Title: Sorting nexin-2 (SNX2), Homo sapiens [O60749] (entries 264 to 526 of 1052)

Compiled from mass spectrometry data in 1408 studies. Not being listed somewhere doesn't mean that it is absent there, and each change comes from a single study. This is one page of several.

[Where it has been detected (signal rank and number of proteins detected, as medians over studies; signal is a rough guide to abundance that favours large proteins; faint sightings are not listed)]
melanoma [no. 1200 of 7300 (3 studies, 900 to 1200)]
jejunal enterocytes [no. 1100 of 6200 (1 study)]
3D bone model [no. 820 of 3300 (1 study)]
UPMM3 cells [no. 800 of 3200 (1 study)]
jejunal mucosa [no. 1100 of 6400 (1 study)]
nasal epithelium ALI culture [no. 930 of 4300 (1 study)]
Caki-1 cells [no. 820 of 3400 (1 study)]
SK-N-BE(2)-C cells [no. 980 of 4700 (1 study)]
anus [no. 720 of 2600 (1 study)]
hematopoietic stem cells [no. 840 of 3500 (1 study)]
bone marrow plasma cells [no. 1000 of 4900 (2 studies, 580 to 1400)]
visceral adipose tissue [no. 680 of 2300 (3 studies, 580 to 1000)]
reticulocytes [no. 490 of 1200 (1 study)]
ECRF24 cells [no. 820 of 3300 (1 study)]
NCH82 cells [no. 730 of 2600 (1 study)]
IMR-90 cells [no. 1200 of 7500 (1 study)]
DU145 cells [no. 1100 of 6200 (2 studies, 1000 to 1200)]
iPSC-derived midbrain progenitor cells [no. 1200 of 6700 (1 study)]
telencephalic organoids [no. 1100 of 5900 (1 study)]
RERF-LC-KJ cells [no. 830 of 3300 (1 study)]
A549-ACE2 cells [no. 1100 of 5700 (3 studies, 1000 to 1600)]
HPNE cells [no. 1000 of 4900 (1 study)]
ERα-CALUX cells [no. 1000 of 4700 (1 study)]
colon mucosa [no. 890 of 3700 (4 studies, 630 to 1200)]
fibroblastic foci [no. 650 of 2000 (2 studies, 450 to 850)]
OVCAR-8 cells [no. 1100 of 6000 (3 studies, 670 to 1900)]
HEK293 cells [no. 1000 of 5200 (51 studies, middle half 770 to 1300)]
mesenchymal stem cells [no. 1200 of 6300 (3 studies, 770 to 1300)]
SIG-M5 cells [no. 1100 of 5800 (1 study)]
BE(2)-C cells [no. 1100 of 5400 (2 studies)]
cartilage chondrocytes [no. 810 of 3100 (1 study)]
iPSC-derived cardiac cells [no. 1200 of 6800 (1 study)]
LNCaP cells [no. 1000 of 5000 (8 studies, middle half 880 to 1200)]
NCI-H660 cells [no. 1400 of 9500 (1 study)]
sonicate fluid [no. 640 of 1900 (2 studies, 600 to 680)]
LNCaP-abl cells [no. 640 of 1900 (1 study)]
induced neurons [no. 1100 of 5900 (5 studies, 570 to 1700)]
bone marrow mesenchymal stem cells [no. 940 of 4000 (3 studies, 890 to 2100)]
prostate cancer cells [no. 1300 of 7100 (3 studies, 890 to 3300)]
LP-1 cells [no. 1300 of 8100 (1 study)]
articular chondrocytes [no. 1300 of 7200 (1 study)]
451Lu cells [no. 940 of 4000 (1 study)]
Calu-3 cells [no. 1300 of 7400 (2 studies, 1200 to 1300)]
MIA PaCa-2 cells [no. 1100 of 5000 (12 studies, middle half 750 to 1200)]
Huh7 cells [no. 1300 of 7200 (11 studies, middle half 990 to 1800)]
HLE-B3 cells [no. 1000 of 4600 (1 study)]
HUVEC [no. 1200 of 6000 (7 studies, 770 to 2400)]
BJ-5ta cells [no. 1200 of 6400 (1 study)]
SK-HEP-1 cells [no. 910 of 3600 (1 study)]
double-positive cells [no. 1100 of 5800 (1 study)]
Mono-Mac-6 cells [no. 1200 of 6000 (1 study)]
liver sinusoidal endothelial cells [no. 1300 of 6800 (1 study)]
BLM cells [no. 1300 of 7700 (1 study)]
HEK293A cells [no. 1000 of 4400 (1 study)]
MCF-7 cells [no. 1000 of 4600 (32 studies, middle half 840 to 1400)]
UPMM2 cells [no. 830 of 3000 (1 study)]
ABC-1 cells [no. 880 of 3300 (1 study)]
DLD-1 cells [no. 990 of 4200 (8 studies, middle half 720 to 1200)]
subcutaneous adipose tissue [no. 840 of 3100 (4 studies, 620 to 1100)]
embryonic stem cells [no. 1300 of 7100 (6 studies, 650 to 3200)]
olfactory neuroepithelial cells [no. 820 of 2900 (1 study)]
U251 cells [no. 1100 of 5400 (3 studies, 840 to 1300)]
cultured cancer cells [no. 1400 of 8300 (1 study)]
differentiated neural progenitor cells [no. 1200 of 5900 (1 study)]
platelets [no. 880 of 3300 (6 studies, 490 to 1100)]
adipocytes [no. 940 of 3700 (2 studies, 820 to 1100)]
stem cell-derived islets [no. 1000 of 4700 (1 study)]
UT-7 cells [no. 1200 of 5900 (1 study)]
heart left ventricle [no. 1300 of 6800 (2 studies, 1000 to 1500)]
colon submucosa/wall [no. 840 of 3000 (1 study)]
myoblasts (Homo sapiens with Zika virus) [no. 880 of 3300 (1 study)]
SK-MEL-147 cells [no. 1400 of 8000 (1 study)]
A375 cells [no. 1200 of 5900 (14 studies, middle half 1100 to 1400)]
endothelial colony forming cells [no. 1400 of 8300 (1 study)]
SNU-475 cells [no. 490 of 1000 (1 study)]
VCaP cells [no. 1200 of 6300 (2 studies, 920 to 1500)]
left atrium [no. 1100 of 5300 (1 study)]
glioblastoma stem cells [no. 900 of 3400 (1 study)]
JJN-3 cells [no. 1400 of 8400 (1 study)]
glioma stem cells [no. 1300 of 7000 (3 studies, 1000 to 1500)]
Panc-1 cells [no. 1200 of 5600 (8 studies, middle half 1100 to 1300)]
liver [no. 1100 of 4700 (20 studies, middle half 860 to 1500)]
glioblastoma cells [no. 1100 of 5000 (6 studies, 870 to 1800)]
astrocytes (Homo sapiens with Severe acute respiratory syndrome coronavirus 2) [no. 1200 of 5600 (1 study)]
PL-21 cells [no. 1200 of 5700 (1 study)]
white matter [no. 870 of 3100 (4 studies, 200 to 1400)]
ascending colon [no. 750 of 2300 (1 study)]
DKFZ-BT40 cells [no. 1200 of 5600 (1 study)]
SK-OV-3 cells [no. 1000 of 4400 (4 studies, 910 to 1200)]
A-498 cells [no. 1200 of 5300 (2 studies, 1100 to 1200)]
tear fluid [no. 820 of 2700 (6 studies, 400 to 980)]
NT2 cells [no. 1200 of 6100 (2 studies, 870 to 1600)]
HMC3 cells [no. 1400 of 8200 (1 study)]
HEL cells [no. 1200 of 5500 (1 study)]
aortic endothelial cells [no. 1200 of 6100 (2 studies, 870 to 1600)]
CHME3 cells [no. 980 of 3800 (1 study)]
choroid plexus organoids [no. 1300 of 6300 (1 study)]
Ishikawa cells [no. 1200 of 5400 (2 studies, 570 to 1800)]
dermal fibroblasts [no. 1200 of 5300 (10 studies, middle half 940 to 1400)]
iPS cells [no. 920 of 3400 (5 studies, 850 to 1200)]
cancer-associated fibroblasts [no. 1300 of 6700 (2 studies, 1100 to 1500)]
HFF-1 cells (Homo sapiens with Human betaherpesvirus 5) [no. 1100 of 5100 (1 study)]
HCC1937 cells [no. 1000 of 4100 (1 study)]
HT-29 cells [no. 1400 of 7500 (5 studies, 1100 to 1400)]
pluripotent stem cells [no. 1200 of 5600 (1 study)]
tumor-associated macrophages [no. 1100 of 4700 (2 studies, 330 to 1900)]
EA.hy926 cells [no. 1400 of 7900 (2 studies, 1000 to 1800)]
Expi293F cells [no. 940 of 3400 (1 study)]
MM6 cells [no. 1200 of 5900 (1 study)]
kidney endothelial cells [no. 1500 of 8500 (1 study)]
lymphoma cell lines [no. 1500 of 9100 (1 study)]
small airway [no. 830 of 2600 (1 study)]
Caki-2 cells [no. 930 of 3300 (1 study)]
CHLA-266 cells [no. 850 of 2700 (1 study)]
HPAF-II cells [no. 1200 of 4900 (1 study)]
K562 cells [no. 1300 of 5900 (23 studies, middle half 1200 to 1700)]
peripheral blood leukemia cells [no. 1200 of 5600 (3 studies, 1000 to 1500)]
HCT116 cells [no. 1200 of 5400 (32 studies, middle half 1000 to 1500)]
N/TERT keratinocytes [no. 1100 of 4700 (1 study)]
dermal lymphatic endothelial cells [no. 1100 of 4600 (1 study)]
cardiac endothelial cells [no. 1500 of 8400 (1 study)]
HepG2 cells [no. 1300 of 6000 (20 studies, middle half 1100 to 1600)]
breast cell lines [no. 800 of 2300 (1 study)]
skin fibroblasts [no. 1100 of 4100 (9 studies, middle half 820 to 1200)]
OCI-AML2 cells [no. 1100 of 4400 (2 studies)]
red blood cells [no. 460 of 760 (1 study)]
astrocytes (Homo sapiens with Human immunodeficiency virus 1 with Severe acute respiratory syndrome coronavirus 2) [no. 1200 of 5600 (1 study)]
lung [no. 920 of 3100 (9 studies, middle half 700 to 990)]
WM-266-4 cells [no. 830 of 2500 (1 study)]
brain microvascular endothelial cells [no. 1200 of 4900 (5 studies, 990 to 2800)]
ACHN cells [no. 980 of 3400 (1 study)]
thoracic aorta [no. 1400 of 6800 (1 study)]
OVCAR-3 cells [no. 1400 of 7300 (3 studies, 1400 to 2800)]
lymph node [no. 750 of 2000 (1 study)]
liver endothelial cells [no. 1500 of 8400 (1 study)]
U-87 MG cells [no. 1200 of 5200 (4 studies, 700 to 1400)]
SET-2 cells [no. 1300 of 5900 (1 study)]
OCI cells [no. 900 of 2900 (1 study)]
skeletal muscle myotubes [no. 990 of 3400 (2 studies, 740 to 1200)]
KBM-7 cells [no. 1500 of 7500 (1 study)]
brain endothelial cells [no. 1600 of 8500 (1 study)]
BT40 cells [no. 1200 of 4600 (1 study)]
pheochromocytoma cells [no. 1000 of 3600 (1 study)]
Jurkat cells [no. 1300 of 5600 (19 studies, middle half 1100 to 1700)]
SW1463 cells [no. 1600 of 8600 (1 study)]
COR-L24 cells [no. 1600 of 8500 (1 study)]
umbilical vein endothelial cells [no. 1200 of 5400 (5 studies, 810 to 1500)]
HFFF-TERT fibroblasts (Homo sapiens with human cytomegalovirus) [no. 1300 of 5800 (1 study)]
colorectal adenoma [no. 1200 of 5200 (2 studies, 1000 to 1400)]
intestinal epithelial cell monolayers [no. 1300 of 5500 (1 study)]
foreskin fibroblasts [no. 940 of 3000 (3 studies, 540 to 1400)]
HT-1080 cells [no. 1200 of 4600 (4 studies, 930 to 1600)]
colon organoids [no. 990 of 3300 (3 studies, 580 to 1000)]
skull bone marrow [no. 1100 of 4300 (1 study)]
lung endothelial cells [no. 1600 of 8500 (1 study)]
DKFZ-BT66 cells [no. 1300 of 5700 (1 study)]
jejunal enteroids [no. 1400 of 6700 (1 study)]
skin [no. 970 of 3200 (12 studies, middle half 950 to 1200)]
OV81.2 cells [no. 1500 of 7200 (1 study)]
KURAMOCHI cells [no. 1200 of 5100 (1 study)]
neurons [no. 1300 of 5800 (1 study)]
A673 cells [no. 1300 of 5900 (2 studies, 750 to 1900)]
carotid atherosclerotic plaque [no. 960 of 3000 (2 studies, 280 to 1600)]
Huh1 cells [no. 1300 of 5900 (2 studies, 1200 to 1400)]
KGN cells [no. 1100 of 4100 (3 studies, 940 to 1500)]
myotubes [no. 1000 of 3500 (2 studies, 970 to 1100)]
patient-derived glioblastoma cells [no. 1100 of 4100 (1 study)]
OCI-AML3 cells [no. 1100 of 4100 (3 studies, 460 to 1300)]
induced hepatocytes [no. 1300 of 5900 (1 study)]
LM3 cells [no. 1300 of 5300 (1 study)]
tumor interstitial fluid [no. 830 of 2200 (1 study)]
esophagus [no. 1000 of 3400 (5 studies, 480 to 1700)]
T-REx-293 cells [no. 1500 of 7100 (2 studies, 1000 to 1900)]
OPM-2 cells [no. 1600 of 8100 (1 study)]
2-cell embryo [no. 1400 of 6100 (1 study)]
iris [no. 920 of 2800 (1 study)]
H226 cells [no. 980 of 3100 (1 study)]
SW48 cells [no. 1000 of 3400 (1 study)]
distal colon [no. 700 of 1600 (1 study)]
Huh7 xenograft tumor (Homo sapiens with Mus musculus) [no. 1200 of 4400 (1 study)]
NCI-H1975 cells [no. 1300 of 5500 (2 studies, 940 to 1700)]
neutrophils [no. 980 of 3100 (4 studies, 690 to 1700)]
MFM223 and MDA-MB-231 cells [no. 1500 of 6900 (1 study)]
SK-MEL-239 cells [no. 1200 of 4700 (1 study)]
HFE145 cells [no. 860 of 2400 (1 study)]
pancreas [no. 1100 of 3600 (6 studies, 880 to 1900)]
proximal colon [no. 700 of 1600 (1 study)]
rectal cancer [no. 1100 of 4000 (1 study)]
Ramos cells [no. 1200 of 4500 (5 studies, 730 to 1300)]
HEK293 Flp-In cells [no. 1600 of 8400 (1 study)]
nasal mucosa [no. 1100 of 4000 (1 study)]
blood outgrowth endothelial cells [no. 1600 of 8300 (1 study)]
C3A cells [no. 1100 of 3400 (1 study)]
ChiPS4 cells [no. 1100 of 3900 (1 study)]
hepatic stellate cells [no. 1400 of 6400 (1 study)]
gastric tumor tissue immune cells [no. 730 of 1600 (1 study)]
iPSC-derived cortical neurons [no. 1300 of 5500 (2 studies, 1300 to 1400)]
NT2-D1 cells [no. 1200 of 4800 (1 study)]
CD3+ T cells [no. 1000 of 3100 (1 study)]
U2OS cells [no. 1300 of 5000 (19 studies, middle half 1100 to 1700)]
A549 cells (Homo sapiens with Severe acute respiratory syndrome coronavirus 2) [no. 1200 of 4100 (4 studies, 630 to 1400)]
HUVEC-CS cells [no. 1400 of 5900 (1 study)]
medulloblastoma [no. 1600 of 7700 (2 studies, 1400 to 1800)]
SK-MEL-2 cells [no. 1500 of 6600 (1 study)]
hippocampus [no. 1200 of 4100 (4 studies, 1100 to 1700)]
regulatory T cells [no. 1000 of 3100 (1 study)]
bone marrow stromal cells [no. 960 of 2800 (2 studies, 530 to 1400)]
bone marrow mesenchymal progenitor cells [no. 1100 of 3500 (1 study)]
ML-2 cells [no. 1400 of 5800 (1 study)]
cultured breast cell line [no. 1500 of 6900 (1 study)]
placenta [no. 720 of 1600 (3 studies, 380 to 950)]
MUTZ-3 cells [no. 1200 of 4200 (1 study)]
HGEK-16 gingival keratinocytes (Homo sapiens with Aggregatibacter aphrophilus with Aggregatibacter actinomycetemcomitans) [no. 1100 of 3300 (1 study)]
femoral artery [no. 1100 of 3600 (1 study)]
SUM159PT cells [no. 1400 of 5600 (5 studies, 980 to 2100)]
HGEK-16 gingival keratinocytes (Homo sapiens with Aggregatibacter actinomycetemcomitans) [no. 1100 of 3300 (1 study)]
brain [no. 1300 of 4700 (5 studies, 1200 to 2200)]
T24 cells [no. 1200 of 4400 (4 studies, 750 to 1300)]
TT cells [no. 1700 of 8100 (1 study)]
PLB-985 cells [no. 1400 of 5900 (1 study)]
middle temporal gyrus [no. 1000 of 3200 (1 study)]
bone marrow mesenchymal stromal cells [no. 1300 of 4800 (2 studies, 1100 to 1500)]
dermis [no. 920 of 2500 (2 studies, 680 to 1200)]
SK-N-BE(2) cells (Homo sapiens with Human alphaherpesvirus 3) [no. 1400 of 5600 (1 study)]
BT-20 cells [no. 1400 of 6000 (2 studies, 1300 to 1500)]
temporal cortex [no. 1300 of 4800 (2 studies, 1000 to 1500)]
A549 cells (Homo sapiens with Influenza B virus) [no. 1300 of 5300 (1 study)]
oral squamous cell carcinoma tissue [no. 760 of 1700 (1 study)]
SCC13 cells [no. 1200 of 4400 (1 study)]
metastatic tumor [no. 840 of 2100 (1 study)]
germinal vesicle oocytes [no. 1400 of 6000 (1 study)]
tonsil [no. 1100 of 3600 (2 studies, 1100 to 1200)]
terminal ileum [no. 720 of 1500 (1 study)]
CA1 region of hippocampus [no. 1400 of 5300 (1 study)]
Capan-2 cells [no. 910 of 2400 (3 studies, 820 to 1200)]
brown adipocytes [no. 1000 of 3100 (1 study)]
muscle-tendon tissue [no. 1000 of 3000 (1 study)]
neural stem cells [no. 1700 of 8400 (2 studies, 1600 to 1800)]
prostate tumor xenograft [no. 720 of 1500 (1 study)]
22Rv1 cells [no. 1300 of 5100 (9 studies, middle half 1000 to 1500)]
myocardium [no. 1500 of 6000 (1 study)]
PC-3 and PC-3M cells [no. 960 of 2600 (1 study)]
SKM-1 cells [no. 1500 of 6000 (1 study)]
SD-1 cells [no. 1400 of 5700 (1 study)]
Patu-T cells [no. 990 of 2800 (1 study)]
SiHa cells (Homo sapiens with Human papillomavirus type 16) [no. 1200 of 3900 (1 study)]
bone marrow [no. 1200 of 3800 (2 studies, 800 to 1600)]
heart [no. 1100 of 3500 (4 studies, 550 to 1600)]
stratum corneum [no. 1100 of 3500 (1 study)]
gastric cancer cell lines [no. 1600 of 7500 (1 study)]
MOLM-13 cells [no. 1300 of 4800 (4 studies, 1100 to 1800)]
HEK293T cells (Homo sapiens with Human immunodeficiency virus 1) [no. 570 of 890 (1 study)]
T cells [no. 1200 of 3700 (7 studies, 800 to 1900)]
iPSC-derived neurons [no. 1500 of 6600 (5 studies, 740 to 2000)]
HFFF-TERT fibroblasts [no. 1600 of 6900 (2 studies)]
sensorimotor cortex [no. 1100 of 3200 (1 study)]
acute myeloid leukemia cells [no. 1200 of 4300 (1 study)]
olfactory bulb [no. 1100 of 3000 (2 studies, 1000 to 1100)]
EOL-1 cells [no. 1500 of 5900 (1 study)]
SW620 cells [no. 1600 of 6700 (4 studies, 1200 to 1900)]
HEK293T cells (Homo sapiens with Human immunodeficiency virus 2) [no. 540 of 810 (1 study)]
cultured adipocytes [no. 1500 of 6000 (1 study)]
HEL92.1.7 cells [no. 1500 of 5800 (1 study)]